== MYO10, Unconventional myosin-X in Homo sapiens ==

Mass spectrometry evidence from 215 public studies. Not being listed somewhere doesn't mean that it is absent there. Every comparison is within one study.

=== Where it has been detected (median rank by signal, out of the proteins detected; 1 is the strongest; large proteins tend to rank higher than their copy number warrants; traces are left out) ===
- MEL202 R625G-DEG cells — no. 530 of 7900 (1 study)
- D283 Med cells — no. 760 of 9600 (1 study)
- UPMD2 cells — no. 490 of 3200 (1 study)
- hCMEC/D3 cells — no. 560 of 3200 (1 study)
- WM239A cells — no. 950 of 7200 (1 study)
- UPMM2 cells — no. 690 of 3000 (1 study)
- fibroblasts (Homo sapiens with Murine respirovirus) — no. 1200 of 7300 (1 study)
- UPMM3 cells — no. 840 of 3200 (1 study)
- A549-hACE2 cells — no. 1500 of 6700 (1 study)
- A549-hACE2 cells (Homo sapiens with Severe acute respiratory syndrome coronavirus 2) — no. 1500 of 6700 (1 study)
- BT-549 cells — no. 1600 of 7200 (2 studies, 1600 to 1700)
- umbilical vein endothelial cells — no. 1500 of 5600 (2 studies, 910 to 2100)
- kidney tubular epithelial cells — no. 2000 of 9200 (1 study)
- ARPE-19 cells — no. 1900 of 8300 (1 study)
- SEM cells — no. 1900 of 8100 (1 study)
- HFFF-TERT fibroblasts (Homo sapiens with Vaccinia virus) — no. 1900 of 6900 (2 studies)
- gastric cancer cell lines — no. 2000 of 7500 (1 study)
- Ewing sarcoma cells — no. 2000 of 7300 (1 study)
- iPSC-derived macrophages — no. 2200 of 9100 (1 study)
- HFFF-TERT fibroblasts (Homo sapiens with human cytomegalovirus) — no. 1800 of 5800 (1 study)
- HFFF-TERT fibroblasts — no. 2000 of 6900 (2 studies, 1800 to 2100)
- A673 cells — no. 1900 of 6300 (1 study)
- NCI-H1568 cells — no. 2100 of 7200 (1 study)
- skeletal muscle — no. 1800 of 5100 (1 study)
- dermal microvascular endothelial cells — no. 2000 of 6500 (1 study)
- fibroblasts — no. 2100 of 7000 (2 studies, 1200 to 3000)
- BJ-5ta cells — no. 2100 of 6400 (1 study)
- appendix — no. 1200 of 2000 (1 study)
- mesenchymal stem cells — no. 2200 of 6300 (1 study)
- germinal vesicle oocytes — no. 2300 of 6000 (1 study)
- HT-1080 cells — no. 2800 of 8500 (2 studies, 1900 to 3600)
- TIG-3 cells — no. 2500 of 6700 (1 study)
- prostate cancer cells — no. 3000 of 9600 (1 study)
- glioblastoma cells — no. 2900 of 8700 (2 studies, 1200 to 4600)
- HAP1 cells — no. 2700 of 7100 (9 studies, middle half 2400 to 3200)
- DKFZ-BT40 cells — no. 2500 of 5600 (1 study)
- 1BR3-hTERT cells — no. 2800 of 7400 (1 study)
- low-grade serous ovarian cancer cells — no. 1900 of 3400 (1 study)
- foreskin fibroblasts — no. 2900 of 7200 (1 study)
- HFFF2 cells (Homo sapiens with Human betaherpesvirus 5) — no. 2900 of 6800 (1 study)
- medulloblastoma — no. 3000 of 7200 (1 study)
- HPAC cells — no. 2800 of 6100 (1 study)
- 92-1 cells — no. 2000 of 2900 (1 study)
- A549-ACE2 cells — no. 2900 of 6300 (1 study)
- T-REx-293 cells — no. 3500 of 8900 (1 study)
- melanoma — no. 3200 of 7400 (2 studies, 2300 to 4000)
- cancer-associated fibroblasts — no. 3100 of 6700 (2 studies, 2900 to 3200)
- LS180 cells — no. 3900 of 11000 (1 study)
- HFF-1 cells (Homo sapiens with Monkeypox virus) — no. 2100 of 3000 (1 study)
- myotubes — no. 2700 of 4800 (1 study)
- HaCaT cells (Homo sapiens with Human alphaherpesvirus 1) — no. 3100 of 6600 (1 study)
- HUVEC-CS cells — no. 3000 of 5900 (1 study)
- Calu-3 cells (Homo sapiens with Severe acute respiratory syndrome coronavirus 2) — no. 3400 of 7500 (2 studies, 2500 to 4400)
- cholangiocytes — no. 3400 of 7500 (1 study)
- SW480 cells — no. 3400 of 7400 (2 studies, 3300 to 3600)
- organotypic epidermis — no. 3300 of 6700 (1 study)
- liver — no. 2900 of 5200 (2 studies, 470 to 5300)
- A549-ACE2 cells (Homo sapiens with Severe acute respiratory syndrome coronavirus 2) — no. 3200 of 6300 (1 study)
- renal proximal tubular epithelial cells — no. 3500 of 7500 (1 study)
- iPSC-derived retinal pigment epithelium — no. 3500 of 7600 (1 study)
- KGN cells — no. 2600 of 4100 (1 study)
- bone marrow mesenchymal stem cells — no. 3500 of 7100 (1 study)
- renal proximal tubular epithelial cells (Homo sapiens with BK polyomavirus) — no. 3600 of 7500 (1 study)
- hTERT RPE-1 cells — no. 3600 of 7800 (2 studies, 1800 to 5500)
- MDA-MB-468 cells — no. 3900 of 8800 (2 studies, 3500 to 4300)
- SK-MEL-28 cells — no. 4300 of 11000 (1 study)
- aortic endothelial cells — no. 3300 of 6100 (2 studies, 1900 to 4600)
- HFFF2 cells — no. 3400 of 6700 (1 study)
- 1321N1 cells — no. 4400 of 11000 (1 study)
- BT40 cells — no. 2900 of 4600 (1 study)
- MDA-MB-231 cells — no. 3600 of 7000 (7 studies, 2500 to 6500)
- valve interstitial cells — no. 3700 of 7600 (1 study)
- blood outgrowth endothelial cells — no. 3900 of 8300 (1 study)
- placenta barrier model — no. 3600 of 7000 (1 study)
- T47D cells — no. 3600 of 6900 (1 study)
- A549 cells — no. 3700 of 7500 (12 studies, middle half 3300 to 4700)
- blastocyst — no. 3300 of 5800 (1 study)
- N/TERT-1 keratinocytes — no. 3600 of 6900 (1 study)
- iPSC-derived midbrain progenitor cells — no. 3600 of 6700 (1 study)
- embryoid bodies — no. 3700 of 7200 (1 study)
- pancreatic cancer cells — no. 3500 of 6300 (1 study)
- OVCAR-3 cells — no. 4100 of 8700 (2 studies, 3800 to 4400)
- cardiac endothelial cells — no. 4100 of 8400 (1 study)
- PANC-1 cells — no. 3800 of 7200 (4 studies, 2300 to 5000)
- cancer cell lines — no. 3600 of 6600 (1 study)
- HFFF-TERT fibroblasts (Homo sapiens with Human betaherpesvirus 5) — no. 3800 of 7000 (2 studies, 2500 to 5000)
- RPE-1 cells — no. 3000 of 4600 (1 study)
- mesangial cells — no. 3700 of 6800 (1 study)
- liver sinusoidal endothelial cells — no. 3800 of 6800 (1 study)
- hepatic stellate cells — no. 3600 of 6400 (1 study)
- A549 cells (Homo sapiens with Influenza B virus) — no. 3400 of 5300 (1 study)
- urothelial cells (Homo sapiens with BK polyomavirus) — no. 4000 of 7500 (1 study)
- embryonic stem cells — no. 4500 of 9300 (2 studies, 3000 to 5900)
- SW620 cells — no. 4000 of 7300 (2 studies, 3800 to 4200)
- HEK293T cells — no. 3700 of 6200 (3 studies, 1900 to 5700)
- HUVEC — no. 4100 of 7500 (4 studies, 2500 to 5000)
- urothelial cells — no. 4100 of 7500 (1 study)
- endothelial colony forming cells — no. 4300 of 8300 (1 study)
- KYSE-270 cells — no. 4300 of 8300 (1 study)
- induced pluripotent stem cells — no. 4200 of 7700 (4 studies, 3000 to 5400)
- DKFZ-BT66 cells — no. 3700 of 5700 (1 study)
- KM12C cells — no. 4000 of 6800 (1 study)
- brain endothelial cells — no. 4500 of 8500 (1 study)
- iPSC-derived endothelial cells — no. 4000 of 6700 (1 study)
- VL-17A cells — no. 3900 of 6100 (1 study)
- MIA PaCa-2 cells — no. 4100 of 7000 (3 studies, 3800 to 4500)
- lung endothelial cells — no. 4600 of 8500 (1 study)
- HCT116 cells — no. 5000 of 9900 (2 studies, 4900 to 5200)
- BT-20 cells — no. 4600 of 8100 (1 study)
- kidney endothelial cells — no. 4700 of 8500 (1 study)
- fibroblasts (Homo sapiens with human cytomegalovirus) — no. 4100 of 6600 (1 study)
- THP-1 macrophages — no. 4300 of 7100 (1 study)
- LPS141 cells — no. 4700 of 8200 (1 study)
- LS174T cells — no. 4000 of 6000 (1 study)
- HEK293 cells — no. 4600 of 7700 (8 studies, middle half 2500 to 5100)
- lentoid bodies — no. 4900 of 8700 (1 study)
- THP-1 macrophages (Homo sapiens with Vaccinia virus) — no. 4400 of 7200 (1 study)
- 2-cell embryo — no. 4100 of 6100 (1 study)
- PSN1 cells — no. 5000 of 8900 (1 study)
- HT-29 cells — no. 5000 of 9100 (3 studies, 2000 to 6700)
- ovarian clear cell carcinoma cells — no. 4100 of 6100 (1 study)
- A549 cells (Homo sapiens with Influenza A virus) — no. 4600 of 7300 (2 studies, 3300 to 5900)
- liver endothelial cells — no. 5000 of 8400 (1 study)
- K029A cells — no. 4500 of 6600 (1 study)
- KM12SM cells — no. 4500 of 6700 (1 study)
- cultured breast cell line — no. 4600 of 6900 (1 study)
- DLD-1 cells — no. 5400 of 9300 (2 studies, 5000 to 5700)
- osteoblasts — no. 4700 of 7100 (1 study)
- fibroblasts (Homo sapiens with Human betaherpesvirus 5) — no. 4600 of 6900 (1 study)
- Flp-In 293 cells — no. 4900 of 7700 (1 study)
- RKO cells — no. 4800 of 7300 (3 studies, 2100 to 4900)
- osteosarcoma cells — no. 4700 of 7100 (1 study)
- KM12 cells — no. 4600 of 6700 (1 study)
- Huh7 cells — no. 5900 of 11000 (1 study)
- OECM-1 cells — no. 4600 of 6700 (1 study)
- HaCaT cells — no. 5200 of 8400 (3 studies, 4000 to 6400)
- MFM223 and MDA-MB-231 cells — no. 4800 of 6900 (1 study)
- LM2 cells — no. 5000 of 7400 (1 study)
- EA.hy926 cells — no. 5200 of 7900 (2 studies, 4700 to 5700)
- IMR-90 cells — no. 5000 of 7500 (1 study)
- prefrontal cortex — no. 5400 of 8500 (1 study)
- iPSC-derived cardiomyocytes — no. 5500 of 8500 (2 studies, 3900 to 7200)
- HepG2 cells — no. 5500 of 8200 (3 studies, 3700 to 5700)
- A375 cells — no. 5700 of 8600 (2 studies, 5400 to 6000)
- SW1463 cells — no. 5800 of 8600 (1 study)
- PC-3 cells — no. 6000 of 9000 (1 study)
- NCI-H660 cells — no. 6400 of 9500 (1 study)

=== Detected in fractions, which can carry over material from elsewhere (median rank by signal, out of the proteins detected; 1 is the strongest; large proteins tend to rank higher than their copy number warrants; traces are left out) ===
- metastatic melanoma tissue, extracellular vesicles — no. 200 of 6000 (1 study)
- trophectoderm stem cells, extracellular vesicles — no. 180 of 2300 (1 study)
- LAPC-4 cells, extracellular vesicles — no. 350 of 5600 (1 study)
- PANC-1 cells, extracellular vesicles — no. 270 of 2500 (1 study)
- IGR37 cells, insoluble secretome fraction — no. 110 of 420 (1 study)
- fibroblasts, organelles (Homo sapiens with Murine respirovirus) — no. 880 of 6700 (1 study)
- A549 cells, early endosomes (Homo sapiens with Influenza A virus) — no. 1000 of 7400 (1 study)
- fibroblasts, organelles — no. 970 of 6700 (1 study)
- fibroblasts, cytosol (Homo sapiens with Murine respirovirus) — no. 920 of 5900 (1 study)
- fibroblasts, cytosol — no. 1100 of 6100 (1 study)
- A549 cells, late endosomes (Homo sapiens with Influenza A virus) — no. 1800 of 7200 (1 study)
- fibroblasts, nucleus (Homo sapiens with Murine respirovirus) — no. 1800 of 6600 (1 study)
- fibroblasts, nucleus — no. 2000 of 6600 (1 study)

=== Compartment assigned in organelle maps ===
- cytosol — NCI-H1568 cells, NCI-H727 cells, SGBS preadipocytes
- cytosol, including cytoskeleton — HCC827 cells, NCI-H322 cells
- cytoplasm — MRC-5 cells

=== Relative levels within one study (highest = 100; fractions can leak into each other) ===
- biliary tract cancer cell lines 100, pleura cancer cell lines 86, skin cancer cell lines 75, soft tissue cancer cell lines 61, down to prostate cancer cell lines 28
- HCC70 cells 100, BT-549 cells 88, HCC1937 cells 61, HCC1954 cells 60, down to LCC2 cells 25
- BT-549 cells 100, HCC1599 cells 96, MDA-MB-231 cells 81, HCC1937 cells 68, down to SUM185PE cells 51
- foreskin fibroblasts 100, embryonic stem cells 56, embryoid bodies 51
- SK-MEL-1 cells 100, SH-4 cells 31, G-361 cells 30, SK-MEL-3 cells 24, down to A375 cells 8
- MHH-CALL-3 cells 100, NALM-16 cells 99, 697 cells 95, Kasumi-9 cells 64, down to MOLT-17 cells 7
- KYSE-270 cells 100, COR-L24 cells 17, SU.86.86 cells 7
- fractions of trophectoderm stem cells: extracellular vesicles 100, nanovesicles 1, whole 1
- PANC-1 cells 100, HPAC cells 80, MIA PaCa-2 cells 27, SW1990 cells 5, down to Panc 10.05 cells 5
- PH5CM-LTb1 cells 100, HLF cells 11, PH5CH-LTm cells 8, SNU-182 cells 7, down to Hep3B cells 2

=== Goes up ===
- brain microvessels isolated from post-mortem human cortex; development group (neonates and infants) vs children and adults: 3.1× (n=10)
- cultured human cells (FamC set); Torin plus CK2 inhibitor vs Torin alone: 1.9× (n=4)
- human HEK293T cells; MLN4924 (2 µM, 24 h) vs DMSO: 16× (n=3)
- human HFFF-TERT fibroblasts; MG132 (from 2 h after infection) vs no MG132, in vaccinia virus infection at 12 h: 1.3× (n=3)
- human HT-1080 cells; PSTK knockout vs wild type: 4.2× (n=5)
- human HT-1080 cells; PSTK knockout vs wild type, both treated with BSO: 3.8× (n=5)
- H9 human embryonic stem cells differentiating into induced neurons by NGN2 induction; day 1 vs day 0 of neuronal differentiation: 1.8× (n=2)
- H9 human embryonic stem cells differentiating into induced neurons by NGN2 induction; day 2 vs day 0 of neuronal differentiation: 1.6× (n=2)
- H9 human embryonic stem cells differentiating into induced neurons by NGN2 induction; day 4 vs day 0 of neuronal differentiation: 2.7× (n=2)
- H9 human embryonic stem cells differentiating into induced neurons by NGN2 induction; day 6 vs day 0 of neuronal differentiation: 2.4× (n=2); this study has 2 more such comparisons
- human KOLF2.1J iPSCs differentiated into neurons in culture; day 10 of neuronal differentiation vs undifferentiated iPSCs: 2× (n=5)
- human KOLF2.1J iPSCs differentiated into neurons in culture; day 14 of neuronal differentiation vs undifferentiated iPSCs: 3.9× (n=5)
- human KOLF2.1J iPSCs differentiated into neurons in culture; day 21 of neuronal differentiation vs undifferentiated iPSCs: 1.9× (n=5)
- human KOLF2.1J iPSCs differentiated into neurons in culture; day 28 of neuronal differentiation vs undifferentiated iPSCs: 3.2× (n=5)
- human Ff-I01 iPSCs differentiated into hepatocyte-like cells in 2D culture; day 17 of differentiation vs day 0 iPSCs: 2.9× (n=2)
- immortalized human KM155C25 skeletal muscle satellite cells; differentiation day 2 (48 h) vs proliferating myoblasts (day -1): 1.3× (n=3)
- immortalized human KM155C25 skeletal muscle satellite cells; differentiation day 3 (72 h) vs proliferating myoblasts (day -1): 1.4× (n=3)
- immortalized human KM155C25 skeletal muscle satellite cells; differentiation day 4 (96 h) vs proliferating myoblasts (day -1): 1.4× (n=3)
- human LX2 hepatic stellate cells; TGFb vs serum-free medium alone: 2.5× (n=3)
- human LX-2 hepatic stellate cell line lysates; TGF-β1 vs untreated: 2.9× (n=6)
- conditioned medium of human LX-2 hepatic stellate cell line; TGF-β1 vs untreated: 2.6× (n=4)
- human MDA-MB-231 triple-negative breast cancer cells; radioresistant vs parental (radiosensitive): 2.1× (n=3)
- full-thickness skin biopsies from leg wounds of healthy older adults; 2 days after wounding vs 1 day after wounding: 2.3× (n=14)
- full-thickness skin biopsies from leg wounds of healthy older adults; 7 days after wounding vs 1 day after wounding: 1.8× (n=14)
- human umbilical vein endothelial cells (HUVEC) cultured under flow or static conditions; oscillatory shear stress vs static: 1.7× (n=4)

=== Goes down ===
- human A549 cells; PR8 wild-type influenza A virus infection vs mock: quantified only in mock (n=6)
- human A549 lung adenocarcinoma cells; dexamethasone (1 µM, 48 h) vs untreated: 2.6× (n=4)
- human A549 cells; influenza A virus infection (18 h) vs mock: 2.4× (n=3)
- human A673 Ewing sarcoma cells with doxycycline-inducible EWSR1-FLI1 shRNA; doxycycline-induced EWSR1-FLI1 knockdown vs untreated: 3.9× (n=3)
- human CHLA-10 Ewing sarcoma cells with doxycycline-inducible EWSR1-FLI1 shRNA; doxycycline-induced EWSR1-FLI1 knockdown vs untreated: 2.7× (n=3)
- differentiated epithelial cells of human colon organoids grown in vitro vs stem cells of human colon organoids grown in vitro; differentiated cells vs stem cells: 2.2× (n=3)
- 10-week cortical organoids differentiated from human induced pluripotent stem cells vs human induced pluripotent stem cells (UCLiOO017-A-1 line); cortical organoids (IDMA medium) vs undifferentiated iPSCs: quantified only in iPSC (n=3)
- cultured human cells; covalent PIN1 inhibitor CL41 vs DMSO: 1.3× (n=2)
- cultured human cells (FamC set); Torin vs DMSO: 1.9× (n=4)
- cultured human cells (FamC set); Torin plus ATR inhibitor vs Torin alone: 1.6× (n=4)
- normal human dermal fibroblasts cultured in vitro; conversion into adipocyte-like cells vs non-converted fibroblasts: quantified only in Fibroblasts (n=6)
- embryoid bodies differentiated from human hi12 iPSCs vs human hi12 induced pluripotent stem cells; embryoid bodies vs iPSCs: 1.4× (n=3)
- human HCT-116 colon cancer cells; CB039 (24 h) vs DMSO: 2× (n=4)
- human HEK293 cells; BI03058451 (1 µM, 24 h) vs DMSO: 2.2× (n=3)
- human HEK293 cells; cycloheximide (100 µg/ml, 24 h) vs DMSO: 2.3× (n=3)
- human HEK293 cells; CC-885 (1 µM, 24 h) vs DMSO: 2.6× (n=3)
- human HEK293 wild-type cells; hypoxia (1% O2, 1 week) vs normoxia (21% O2): 1.8× (n=3)
- human HEK cells with inducible His-tagged SPG7; doxycycline-induced SPG7 E409Q vs uninduced (DMSO): 1.8× (n=5)
- human HFFF-TERT telomerase-immortalised foreskin fibroblasts; MVA infection with cytosine arabinoside (18 h) vs mock-infected: 1.5× (n=2)
- human hTERT RPE-1 retinal pigment epithelial cells; ionizing radiation-induced senescence vs proliferating cells: 1.6× (n=4)
- proliferative early-passage human IMR90 lung fibroblasts; DMAG-17 (3 days) vs untreated: 3.3× (n=3)
- induced hepatocytes differentiated from human iPSCs in culture vs human induced pluripotent stem cells; induced hepatocytes vs iPSCs, both control: quantified only in iPSC control (n=5)
- human hiPSC-derived Ngn2-induced neurons vs human hiPSCs; Ngn2-induced neurons (18 days) vs hiPSCs: 3.3× (n=2)
- human iPSC-derived cells carrying doxycycline-inducible NGN2, cultured feeder-free; day 7 of neuronal induction vs undifferentiated iPSCs: quantified only in iPSC (n=3)
- human iPSC-derived cells carrying doxycycline-inducible NGN2, cultured feeder-free; day 14 of neuronal induction vs undifferentiated iPSCs: quantified only in iPSC (n=3)
- human induced pluripotent stem cells 201B7 vs human dermal fibroblasts HDF1388 in culture; iPSC 201B7 vs parental dermal fibroblasts: 3.3× (n=3)
- human induced pluripotent stem cells differentiated into keratinocytes in culture; day 17 of differentiation vs day 0: 3.9× (n=5)
- human NGN3-inducible iPSC-derived neurons (NGN3m line) differentiated in culture; day 3 vs day 0 of doxycycline-induced NGN3 differentiation: 2× (n=3)
- human NGN3-inducible iPSC-derived neurons (NGN3m line) differentiated in culture; day 5 vs day 0 of doxycycline-induced NGN3 differentiation: quantified only in Day 0 (n=3)
- human K029A melanoma cells; chronic BRAF-inhibitor resistant vs parental, both DMSO-treated: 2.3× (n=3)
- human LX2 hepatic stellate cells; A-83-01 vs no inhibitor, both with TGFb: 1.8× (n=3)
- human LX2 hepatic stellate cells; 25% cell-free amniotic fluid vs none, both with TGFb: 1.9× (n=3)
- primary human myotubes differentiated in culture from skeletal muscle myoblasts in serum-free medium; IGF1 supplementation vs none, day 7 of differentiation: 1.9× (n=4)
- human NCI-H1944 lung adenocarcinoma cells; IFN-γ (48 h) vs no IFN-γ, both with negative control siRNA: 1.6× (n=3)
- human NCI-H1944 lung adenocarcinoma cells; IFN-γ (24 h) vs no IFN-γ, both with PTP4A1 siRNA: 1.5× (n=3)
- human NCI-H1944 lung adenocarcinoma cells; IFN-γ (48 h) vs no IFN-γ, both with PTP4A1 siRNA: 1.7× (n=3)
- human OMM2.5 uveal melanoma cells expressing Cas9 with a doxycycline-inducible CDS2 sgRNA; doxycycline-induced CDS2 knockout vs DMSO vehicle: 1.5× (n=3)
- human PANC-1 pancreatic carcinoma cells; vvDD-IL15 vaccinia virus infection vs mock: 1.3× (n=4)
- human PANC-1 pancreatic carcinoma cells; vvDD-IL2 vaccinia virus infection vs mock: 1.5× (n=4)
- human PaTu-8902 pancreatic cancer cells; 5 uM brequinar (24 h) vs DMSO: 1.5× (n=3)
- human PaTu-8902 pancreatic cancer cells; 500 nM brequinar (7 days) vs DMSO: 1.5× (n=3)
- human PaTu-8902 pancreatic cancer cells; 5 uM brequinar (7 days) vs DMSO: 2.3× (n=3)
- human PC3 cells; compound T (48 h) vs DMSO: 2.9× (n=3)
- human ReNcell neural stem cells differentiated into neurons; day 18 vs day 0 of neuronal induction, 2D culture: 1.7× (n=2)
- human SEM B-cell acute lymphoblastic leukemia cells carrying an auxin-inducible degron on CTCF; CTCF degradation by IAA (48 h) vs untreated: 1.3× (n=3)
- human SK-ES-1 Ewing sarcoma cells with doxycycline-inducible EWSR1-FLI1 shRNA; doxycycline-induced EWSR1-FLI1 knockdown vs untreated: 1.6× (n=3)
- human SW1222 colorectal cancer cells; acidic pH 6.4 vs pH 7.4, both in hypoxia: 1.6× (n=3)
- human SW620 colorectal adenocarcinoma cells vs human SW480 colorectal adenocarcinoma cells; SW620 vs SW480 cells: 1.8× (n=3)
- human TC-32 Ewing sarcoma cells with doxycycline-inducible EWSR1-FLI1 shRNA; doxycycline-induced EWSR1-FLI1 knockdown vs untreated: 1.6× (n=3)
- human naive pluripotent stem cells differentiated in 2D culture toward trophectoderm; 2% DMSO vs N2B27 medium without DMSO: 2.3×
- human U251 glioblastoma cells under continuous temozolomide treatment; temozolomide for 6 days vs untreated: 1.6× (n=5)
- human UM-Chor1 chordoma cells expressing Cas9; TBXT-inhibiting DARPin D4 vs control DARPin E3_5, both with non-targeting sgRNA: 2.1× (n=3)
- human UM-Chor1 chordoma cells expressing Cas9; TBXT-inhibiting DARPin D4 vs control DARPin E3_5, both with IGFBP3 knockout: 2.4× (n=3)

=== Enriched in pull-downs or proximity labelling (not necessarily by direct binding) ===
- anti-HA pull-downs from human HEK293 cells; wild-type HA-N-MYC pull-down vs control pull-down: 4.3× (n=2)
- anti-HA pull-downs from human HEK293 cells; P44L HA-N-MYC pull-down vs control pull-down: 5.1× (n=2)
- anti-AAK1 immunoprecipitates from human hTERT RPE1 cells; anti-AAK1 IP from wild-type vs AAK1 knockout cells: 13× (n=4)
- anti-MFN2 immunoprecipitations from human MShef11 embryonic stem cells vs anti-IgG control immunoprecipitations from human MShef11 embryonic stem cells; MFN2 pull-down vs IgG control pull-down, in wild-type cells: quantified only in WT MFN2 IP (n=3)
- anti-V5 pull-downs from human OVCAR5 ovarian cancer cells; V5-CT45 pull-down vs V5 alone: quantified only in OVCAR5 V5-CT45 (n=3)
- streptavidin pull-downs of biotinylated proteins from human RPE1 cells stably expressing mCherry-p62; miniTurbo-mCherry-p62 proximity labelling vs mCherry-p62 without miniTurbo: 2× (n=4)

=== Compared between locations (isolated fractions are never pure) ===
- Homo sapiens A549 cells; late vs early endosomes, infected without amphotericin B: 2.1× lower (n=3)
- Homo sapiens; foreskin fibroblasts vs H9 embryonic stem cells: 1.8× higher (n=3)
- Homo sapiens; foreskin fibroblasts vs HS980 embryonic stem cells: 1.7× higher (n=3)
- Homo sapiens trophectoderm stem cells; extracellular vesicles vs whole cell lysate: 190× higher (n=6)

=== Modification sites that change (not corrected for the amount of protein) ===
- K1434 acetylation (Q9HD67): human HAP1 cells; HDAC3 knockout with catalytically inactive HDAC3 vs wild type: 1.8× lower (n=3)
- K1677 acetylation (Q9HD67): human HAP1 cells; MS-275 (3 µM, 24 h) vs untreated: 1.4× lower (n=3)
- K1677 acetylation (Q9HD67): human HAP1 cells; HDAC3 knockout with catalytically inactive HDAC3 vs wild type: 1.6× lower (n=3)
- K1767 acetylation (Q9HD67): human HAP1 cells; HDAC3 knockout with catalytically inactive HDAC3 vs wild type: 1.6× lower (n=3)
- K189 acetylation (Q9HD67): human HAP1 cells; MS-275 (3 µM, 24 h) vs untreated: 1.4× higher (n=3)
- K189 acetylation (Q9HD67): human HAP1 cells; HDAC3 knockout with catalytically inactive HDAC3 vs wild type: 1.5× higher (n=3)
- K867 acetylation (Q9HD67): human HAP1 cells; MS-275 (3 µM, 24 h) vs untreated: 1.6× lower (n=3)
- S1130 phosphorylation (Q9HD67): human cardiac myocytes (HCM) in culture; 10% serum (10 min) vs untreated: 7.9× higher (n=4)
- S1883 phosphorylation (Q9HD67): human cardiac myocytes (HCM) in culture; 10% serum (10 min) vs untreated: 2.1× lower (n=4)
- S1883 phosphorylation (Q9HD67): human foreskin fibroblast HFF-1 cells; monkeypox virus infection (12 h) vs mock: 1.9× higher (n=5)
- S1883 phosphorylation (Q9HD67): human retinal pigment epithelial cells; USP7 inhibitor (4 h) vs untreated: 1.4× lower (n=2)
- S1883 phosphorylation (Q9HD67): human retinal pigment epithelial cells; okadaic acid vs untreated: 1.4× lower (n=3)
- S1883 phosphorylation (Q9HD67): human RPE1 epithelial cells; DYRK1B-SFB overexpression (doxycycline, 36 h) vs DYRK1B control line: 1.5× higher (n=2)
- T1228 phosphorylation (Q9HD67): human D425 medulloblastoma cells; Prostetin (250 nM, 1 h) vs DMSO, both stimulated with bFGF: 1.4× lower (n=3)
- T1228 phosphorylation (Q9HD67): human RPE-1 retinal pigment epithelial cells; DYRK1A(WT)-SFB overexpression vs parental: 1.5× lower (n=4)
- T1882 phosphorylation (Q9HD67): human pancreatic ductal adenocarcinoma cells; copanlisib (24 h) vs vehicle control (24 h): 2.1× higher (n=3)
- T1888 phosphorylation (Q9HD67): human foreskin fibroblast HFF-1 cells; monkeypox virus infection (12 h) vs mock: 1.9× higher (n=5)